Title: Amino acids and biogenic amines in the liver of 7-day-old C57BL/6 mice

Whole livers were taken from suckling C57BL/6J pups one week after birth. Amino acids and biogenic amines were measured with a targeted tandem mass spectrometry kit that quantifies a fixed panel of compounds against internal standards. At this age the mouse liver is still shifting from a blood-forming organ to the main organ of metabolism, and the pups live on breast milk.

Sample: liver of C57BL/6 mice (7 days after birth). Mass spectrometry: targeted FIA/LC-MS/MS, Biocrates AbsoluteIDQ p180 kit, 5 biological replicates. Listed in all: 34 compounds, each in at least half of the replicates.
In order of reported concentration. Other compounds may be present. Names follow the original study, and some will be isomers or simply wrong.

* Alanine
* Glycine
* Glutamic acid
* Aspartic acid
* Glutamine
* Taurine
* Serine
* Proline
* Lysine
* Threonine
* Valine
* Leucine
* Ornithine
* Spermidine
* Histidine
* Isoleucine
* Phenylalanine
* Tyrosine
* Asparagine
* Methionine
* Tryptophan
* 2-Aminoadipic acid
* Putrescine
* Citrulline
* trans-4-Hydroxyproline
* ADMA
* Methionine sulfoxide
* Kynurenine
* Carnosine
* SDMA
* Arginine
* Spermine
* Histamine
* Serotonin

Arginine's share is very low, as expected in a tissue with high arginase activity in its urea cycle. Polyamines such as spermidine and putrescine are readily measured, while amines like histamine and serotonin are present only in traces.